Mouse gastruloids at 48 h versus the starting embryonic stem cells: protein changes (rows 1–155 of 621)

Gastruloids are three-dimensional aggregates of mouse embryonic stem cells that break symmetry and form the three germ layers, mimicking gastrulation-stage development. About 300 ES cells are aggregated in serum-free NDiff227 medium and given a pulse of the Wnt activator CHIR99021 from 48 h. The 0 h reference is the ES cells themselves, grown on gelatin in serum with LIF before aggregation. The 48 h samples are aggregates collected around the time CHIR99021 is added.

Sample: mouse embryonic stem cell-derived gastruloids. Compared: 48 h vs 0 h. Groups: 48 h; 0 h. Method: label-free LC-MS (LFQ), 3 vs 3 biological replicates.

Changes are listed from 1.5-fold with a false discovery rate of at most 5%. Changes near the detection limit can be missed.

Of 5246 proteins tested, 224 were higher and 397 lower in “48 h” than in “0 h”.

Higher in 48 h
Villin-1 (Vil1) [Q62468]: 7.1-fold, 3/3 agree, q=4e-05; Serine/threonine-protein kinase pim-2 (Pim2) [Q62070]: 6.9-fold, 3/3 agree, q=5e-05; Neuron navigator 2 (Nav2) [V9GXT3]: 5.1-fold, 3/3 agree, q=8e-05; Sortilin (Sort1) [Q6PHU5]: 5.1-fold, 3/3 agree, q=8e-05; DNA (cytosine-5)-methyltransferase 3B (Dnmt3b) [Q3KR45]: 4.6-fold, 3/3 agree, q=2e-07; Glutathione S-transferase P 2 (Gstp2) [P46425]: 4.2-fold, 3/3 agree, q=0.01; Zinc finger protein ZIC 2 (Zic2) [Q62520]: 4.1-fold, 3/3 agree, q=0.0001; Ferritin heavy chain (Fth1) [P09528]: 4-fold, 3/3 agree, q=2e-05; Ornithine decarboxylase (Odc1) [P00860]: 3.9-fold, 3/3 agree, q=0.0001.
Unconventional myosin-X (Myo10) [F8VQB6]: 3.8-fold, 3/3 agree, q=5e-05; Phospholysine phosphohistidine inorganic pyrophosphate phosphatase (Lhpp) [Q9D7I5]: 3.7-fold, 3/3 agree, q=8e-05; Cellular retinoic acid-binding protein 2 (Crabp2) [P22935]: 3.7-fold, 3/3 agree, q=0.001; Vertnin (Vrtn) [Q3SYK4]: 3.6-fold, 3/3 agree, q=0.0006; PDZ domain-containing protein 4 (Pdzd4) [Q9QY39]: 3.4-fold, 3/3 agree, q=0.0007; Large ribosomal subunit protein eL38 (Rpl38) [Q9JJI8]: 3.4-fold, 3/3 agree, q=0.02; Carbonyl reductase [NADPH] 3 (Cbr3) [Q8K354]: 3.2-fold, 3/3 agree, q=1e-05; Zinc transporter ZIP10 (Slc39a10) [Q6P5F6]: 3.2-fold, 3/3 agree, q=0.0001; Sal-like protein 2 (Sall2) [Q9QX96]: 3-fold, 3/3 agree, q=0.0004.
Acyl-CoA 6-desaturase (Fads2) [Q9Z0R9]: 2.9-fold, 3/3 agree, q=0.0004; Cingulin-like protein 1 (Cgnl1) [Q6AW69]: 2.8-fold, 3/3 agree, q=0.005; RIKEN cDNA 2410002F23 gene (2410002F23Rik) [Q3TE80]: 2.7-fold, 3/3 agree, q=0.003; DNA (cytosine-5)-methyltransferase 3A (Dnmt3a) [O88508]: 2.7-fold, 3/3 agree, q=6e-06; NAD(P)H dehydrogenase [quinone] 1 (Nqo1) [Q64669]: 2.7-fold, 3/3 agree, q=0.0001; Large neutral amino acids transporter small subunit 4 (Slc43a2) [Q8CGA3]: 2.7-fold, 2/2 agree, q=0.01; Cytochrome b5 (Cyb5a) [P56395]: 2.6-fold, 3/3 agree, q=0.03; Adipocyte-related X-chromosome expressed sequence 2 (Arxes2/Arxes1) [C0HK80]: 2.6-fold, 3/3 agree, q=0.003; Phospholipase A and acyltransferase 3 (Plaat3) [Q8R3U1]: 2.6-fold, 2/2 agree, q=0.02.
Polypyrimidine tract-binding protein 2 (Ptbp2) [Q91Z31]: 2.6-fold, 3/3 agree, q=7e-05; Histone chaperone ASF1A (Asf1a) [Q9CQE6]: 2.6-fold, 3/3 agree, q=0.002; Ectonucleotide pyrophosphatase/phosphodiesterase family member 3 (Enpp3) [Q6DYE8]: 2.6-fold, 3/3 agree, q=7e-05; Selenoprotein H (Selenoh) [Q3UQA7]: 2.6-fold, 3/3 agree, q=0.0001; Tumor protein p53-inducible protein 11 (Trp53i11) [Q4QQM4]: 2.6-fold, 3/3 agree, q=0.001; Serine/threonine-protein kinase tousled-like 1 (Tlk1) [Q8C0V0]: 2.5-fold, 3/3 agree, q=0.002; Selenoprotein S (Selenos) [Q9BCZ4]: 2.5-fold, 3/3 agree, q=0.0004; RNA-binding motif protein, X chromosome (Rbmx) [Q9WV02]: 2.5-fold, 3/3 agree, q=0.02; Prolow-density lipoprotein receptor-related protein 1 (Lrp1) [Q91ZX7]: 2.4-fold, 3/3 agree, q=0.01.
Flavin reductase (NADPH) (Blvrb) [Q923D2]: 2.4-fold, 3/3 agree, q=0.0004; Ganglioside-induced differentiation-associated protein 1-like 1 (Gdap1l1) [Q8VE33]: 2.4-fold, 3/3 agree, q=0.002; AT-rich interactive domain-containing protein 1B (Arid1b) [E9Q4N7]: 2.4-fold, 3/3 agree, q=0.0005; Trans-1,2-dihydrobenzene-1,2-diol dehydrogenase (Dhdh) [Q9DBB8]: 2.3-fold, 3/3 agree, q=0.001; Retinol-binding protein 1 (Rbp1) [Q00915]: 2.3-fold, 3/3 agree, q=0.04; Microtubule-associated protein RP/EB family member 2 (Mapre2) [Q8R001]: 2.3-fold, 3/3 agree, q=0.002; Proteasome maturation protein (Pomp) [Q9CQT5]: 2.3-fold, 3/3 agree, q=0.001; Calcium-binding and coiled-coil domain-containing protein 1 (Calcoco1) [Q8CGU1]: 2.3-fold, 3/3 agree, q=0.004; Gap junction alpha-1 protein (Gja1) [P23242]: 2.3-fold, 3/3 agree, q=0.002.
WD repeat-containing protein 44 (Wdr44) [Q6NVE8]: 2.2-fold, 3/3 agree, q=0.006; Methionine aminopeptidase 2 (Metap2) [O08663]: 2.2-fold, 3/3 agree, q=0.0001; Glutathione peroxidase 1 (Gpx1) [P11352]: 2.2-fold, 3/3 agree, q=0.0001; DNA-directed RNA polymerase III subunit RPC8 (Polr3h) [Q9D2C6]: 2.2-fold, 2/2 agree, q=0.05; Thioredoxin reductase 1, cytoplasmic (Txnrd1) [Q9JMH6]: 2.2-fold, 3/3 agree, q=3e-05; Dihydropyrimidinase-related protein 1 (Crmp1) [P97427]: 2.2-fold, 3/3 agree, q=0.0004; RNA-binding protein 3 (Rbm3) [O89086]: 2.2-fold, 3/3 agree, q=0.0005; Glutathione S-transferase P 1 (Gstp1) [P19157]: 2.1-fold, 3/3 agree, q=0.004; Sal-like protein 1 (Sall1) [Q9ER74]: 2.1-fold, 3/3 agree, q=0.002.
Chromobox protein homolog 2 (Cbx2) [P30658]: 2.1-fold, 3/3 agree, q=0.007; Mesoderm-specific transcript protein (Mest) [Q07646]: 2.1-fold, 3/3 agree, q=0.002; Microtubule-associated protein 1A (Map1a) [Q9QYR6]: 2.1-fold, 3/3 agree, q=0.001; 3-hydroxy-3-methylglutaryl-coenzyme A reductase (Hmgcr) [Q01237]: 2.1-fold, 3/3 agree, q=0.01; Embigin (Emb) [P21995]: 2.1-fold, 3/3 agree, q=9e-05; Serine/threonine-protein kinase PAK 1 (Pak1) [O88643]: 2.1-fold, 3/3 agree, q=0.001; Triple functional domain protein (Trio) [Q0KL02]: 2.1-fold, 3/3 agree, q=0.001; Ornithine aminotransferase, mitochondrial (Oat) [P29758]: 2.1-fold, 3/3 agree, q=0.002; H2B.U histone 2 (H2bu2/H2bc26/H2bc21) [Q9D2U9]: 2.1-fold, 2/2 agree, q=0.04.
Lysosome-associated membrane glycoprotein 1 (Lamp1) [P11438]: 2-fold, 3/3 agree, q=0.003; Protein SPT2 homolog (Spty2d1) [Q68FG3]: 2-fold, 3/3 agree, q=0.002; Frizzled-7 (Fzd7) [Q61090]: 2-fold, 3/3 agree, q=0.01; Myristoylated alanine-rich C-kinase substrate (Marcks) [P26645]: 2-fold, 3/3 agree, q=0.002; Prostaglandin reductase 1 (Ptgr1) [Q91YR9]: 2-fold, 3/3 agree, q=0.0003; Mammalian ependymin-related protein 1 (Epdr1) [Q99M71]: 2-fold, 3/3 agree, q=0.002; Acyl-CoA (8-3)-desaturase (Fads1) [Q920L1]: 2-fold, 3/3 agree, q=0.002; Histone acetyltransferase KAT5 (Kat5) [Q8CHK4]: 2-fold, 3/3 agree, q=0.05; Hydroxymethylglutaryl-CoA synthase, cytoplasmic (Hmgcs1) [Q8JZK9]: 2-fold, 3/3 agree, q=0.0002.

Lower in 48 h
AHNAK nucleoprotein (Ahnak) [E9Q616]: 490-fold, 3/3 agree, q=5e-07; Transgelin (Tagln) [P37804]: 80-fold, 2/2 agree, q=2e-06; Basal cell adhesion molecule (Bcam) [Q9R069]: 32-fold, 2/2 agree, q=0.0001; 14-3-3 protein sigma (Sfn) [O70456]: 15-fold, 3/3 agree, q=6e-08; Basement membrane-specific heparan sulfate proteoglycan core protein (Hspg2) [Q05793]: 15-fold, 3/3 agree, q=0.0006; Keratin, type II cytoskeletal 7 (Krt7) [Q9DCV7]: 14-fold, 2/2 agree, q=2e-05; Annexin A1 (Anxa1) [P10107]: 12-fold, 3/3 agree, q=6e-07; Integrin alpha-3 (Itga3) [Q62470]: 11-fold, 3/3 agree, q=3e-05; Keratin, type II cytoskeletal 8 (Krt8) [P11679]: 11-fold, 3/3 agree, q=6e-08; Unconventional myosin-XVIIIa (Myo18a) [Q9JMH9]: 8.9-fold, 3/3 agree, q=1e-05; Gelsolin (Gsn) [P13020]: 8.7-fold, 3/3 agree, q=0.0002; Keratin, type I cytoskeletal 18 (Krt18) [P05784]: 8.7-fold, 3/3 agree, q=1e-07; Guanylate-binding protein 1 (Gbp1) [Q01514]: 7.9-fold, 3/3 agree, q=9e-05; Keratin, type I cytoskeletal 19 (Krt19) [P19001]: 7.8-fold, 3/3 agree, q=4e-06; Myoferlin (Myof) [Q69ZN7]: 7.7-fold, 3/3 agree, q=6e-06; Tropomyosin 1, alpha (Tpm1) [Q8BP43]: 7.2-fold, 3/3 agree, q=3e-05; Guanylate-binding protein 3 (Gbp3) [Q61107]: 6.9-fold, 3/3 agree, q=0.0001; Annexin A3 (Anxa3) [O35639]: 6.7-fold, 3/3 agree, q=4e-05; Flotillin-1 (Flot1) [O08917]: 6.4-fold, 3/3 agree, q=0.0002; Bromodomain adjacent to zinc finger domain protein 1A (Baz1a) [O88379]: 6.4-fold, 2/2 agree, q=9e-05; Dual specificity protein phosphatase (Pyst3) [Q8K1S9]: 6.2-fold, 3/3 agree, q=2e-05; Guanylate-binding protein 2 (Gbp2) [Q9Z0E6]: 6.2-fold, 3/3 agree, q=2e-06; Sodium-coupled neutral amino acid transporter 4 (Slc38a4) [Q8R1S9]: 5.9-fold, 3/3 agree, q=0.0002; Prelamin-A/C (Lmna) [P48678]: 5.5-fold, 3/3 agree, q=0.0002; Zinc finger protein 57 (Zfp57) [Q8C6P8]: 5.3-fold, 3/3 agree, q=0.0005; Steroid hormone receptor ERR2 (Esrrb) [Q61539]: 5-fold, 2/2 agree, q=0.005; Ensconsin (Map7) [O88735]: 4.9-fold, 3/3 agree, q=0.0007; LLGL scribble cell polarity complex component 2 (Llgl2) [Q3TJ91]: 4.8-fold, 3/3 agree, q=2e-05; Solute carrier family 2, facilitated glucose transporter member 3 (Slc2a3) [P32037]: 4.8-fold, 3/3 agree, q=2e-05.
Filamin-B (Flnb) [Q80X90]: 4.5-fold, 3/3 agree, q=1e-07; Dematin (Dmtn) [Q9WV69]: 4.5-fold, 2/2 agree, q=0.0006; Caldesmon 1 (Cald1) [Q8VCQ8]: 4.5-fold, 3/3 agree, q=0.0001; Cysteine and glycine-rich protein 1 (Csrp1) [P97315]: 4.4-fold, 3/3 agree, q=0.0002; Retrotransposon-derived protein PEG10 (Peg10) [Q7TN75]: 4.3-fold, 3/3 agree, q=2e-06; Annexin A5 (Anxa5) [P48036]: 4.3-fold, 3/3 agree, q=0.0001; Fatty acid-binding protein, heart (Fabp3) [P11404]: 4.1-fold, 3/3 agree, q=7e-05; CD9 antigen (Cd9) [P40240]: 4.1-fold, 2/2 agree, q=0.0003; Expressed sequence AU018091 (AU018091) [Q66JW0]: 4-fold, 2/2 agree, q=0.0001; Costars family protein ABRACL (Abracl) [Q4KML4]: 4-fold, 2/2 agree, q=0.006; Annexin A2 (Anxa2) [P07356]: 3.8-fold, 3/3 agree, q=2e-05; F-box only protein 15 (Fbxo15) [Q9QZN0]: 3.7-fold, 3/3 agree, q=0.0006; N-acetylneuraminate lyase (Npl) [Q9DCJ9]: 3.7-fold, 3/3 agree, q=0.0002; Argininosuccinate synthase (Ass1) [P16460]: 3.7-fold, 3/3 agree, q=8e-06; Ladinin-1 (Lad1) [P57016]: 3.7-fold, 3/3 agree, q=0.0001; Epidermal growth factor receptor (Egfr) [Q01279]: 3.6-fold, 3/3 agree, q=0.0001; Calponin-2 (Cnn2) [Q08093]: 3.5-fold, 3/3 agree, q=8e-06; Heat shock protein beta-1 (Hspb1) [P14602]: 3.5-fold, 3/3 agree, q=2e-05; Catenin alpha-2 (Ctnna2) [Q61301]: 3.5-fold, 3/3 agree, q=0.0009; Creatine kinase B-type (Ckb) [Q04447]: 3.5-fold, 3/3 agree, q=7e-05; Lipoma-preferred partner homolog (Lpp) [Q8BFW7]: 3.4-fold, 3/3 agree, q=0.0002; Clathrin light chain B (Cltb) [Q6IRU5]: 3.4-fold, 3/3 agree, q=0.0002; Merlin (Nf2) [P46662]: 3.4-fold, 2/2 agree, q=0.007; Charged multivesicular body protein 2a (Chmp2a) [Q9DB34]: 3.3-fold, 2/2 agree, q=0.02; Signal transducer and activator of transcription 3 (Stat3) [P42227]: 3.3-fold, 3/3 agree, q=7e-05; LIM and SH3 domain protein 1 (Lasp1) [Q61792]: 3.3-fold, 3/3 agree, q=0.0001; Desmoglein-2 (Dsg2) [O55111]: 3.3-fold, 3/3 agree, q=8e-05; LIM domain only 7 (Lmo7) [E9PYF4]: 3.2-fold, 3/3 agree, q=0.0009; Unconventional myosin-Ic (Myo1c) [Q9WTI7]: 3.2-fold, 3/3 agree, q=5e-05.
Galectin-1 (Lgals1) [P16045]: 3.2-fold, 3/3 agree, q=7e-05; Polyunsaturated fatty acid lipoxygenase ALOX15 (Alox15) [P39654]: 3.1-fold, 3/3 agree, q=9e-05; Shugoshin 2A (Sgo2a) [Q7TSY8]: 3.1-fold, 3/3 agree, q=0.0002; 2'-5'-oligoadenylate synthase 1A (Oas1a) [P11928]: 3.1-fold, 2/2 agree, q=0.008; Ketimine reductase mu-crystallin (Crym) [O54983]: 3-fold, 3/3 agree, q=0.0004; L-fucose dehydrogenase (Hsd17b14) [E9Q3D4]: 3-fold, 3/3 agree, q=0.002; Thiosulfate sulfurtransferase (Tst) [P52196]: 3-fold, 3/3 agree, q=0.0003; Gametocyte-specific factor 1-like (Gtsf1l) [Q9CWD0]: 2.9-fold, 3/3 agree, q=0.002; Spectrin beta chain (Sptbn2) [Q68FG2]: 2.9-fold, 3/3 agree, q=0.0001; TRPM8 channel-associated factor 1 (Tcaf1) [Q8BNE1]: 2.9-fold, 3/3 agree, q=0.0002; PRA1 family protein 3 (Arl6ip5) [Q8R5J9]: 2.9-fold, 3/3 agree, q=0.01; Myeloid-associated differentiation marker (Myadm) [O35682]: 2.9-fold, 3/3 agree, q=0.0002; Fibronectin (Fn1) [P11276]: 2.9-fold, 3/3 agree, q=0.03; Protein FAM107B (Fam107b) [Q3TGF2]: 2.9-fold, 3/3 agree, q=0.0004.

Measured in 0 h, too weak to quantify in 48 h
Diacylglycerol kinase alpha (Dgka) [O88673]: 3/3 replicates; Ahnak2 [F7CVJ5]: 3/3 replicates; PALM2-AKAP2 fusion protein (Pakap) [O54931]: 3/3 replicates; Krueppel-like factor 5 (Klf5) [Q9Z0Z7]: 3/3 replicates; Guanylate-binding protein 7 (Gbp7) [Q91Z40]: 3/3 replicates; TU4 isoform A (Triml2) [B2M0R4]: 3/3 replicates; Claudin-4 (Cldn4) [O35054]: 3/3 replicates; Mast/stem cell growth factor receptor Kit (Kit) [P05532]: 3/3 replicates; KH domain-containing protein 3 (Khdc3) [Q9CWU5]: 3/3 replicates; Nik-related protein kinase (Nrk) [Q9R0G8]: 3/3 replicates; CD109 antigen (Cd109) [Q8R422]: 3/3 replicates.

Naive pluripotency factors such as Esrrb, Klf5 and Zfp57 fall, together with keratins 7, 8, 18 and 19. Dnmt3a, Dnmt3b, Zic2 and Sall2 rise, a pattern typical of the formative or primed epiblast. The comparison also spans a switch from serum with LIF to serum-free medium, so some serum- or culture-dependent proteins, such as the interferon-inducible guanylate-binding proteins, may reflect culture conditions rather than developmental stage.